ITPR2 (Inositol 1,4,5-trisphosphate receptor) in Equus caballus

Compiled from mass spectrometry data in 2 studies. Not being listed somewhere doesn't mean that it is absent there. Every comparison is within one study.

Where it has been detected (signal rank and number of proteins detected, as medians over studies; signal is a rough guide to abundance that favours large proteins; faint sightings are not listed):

• left atrium: #2200 of 4500 (1 study)
• right atrium: #2400 of 4800 (1 study)
• deep digital flexor tendon: #2500 of 3900 (1 study)
• superficial digital flexor tendon: #3000 of 4600 (1 study)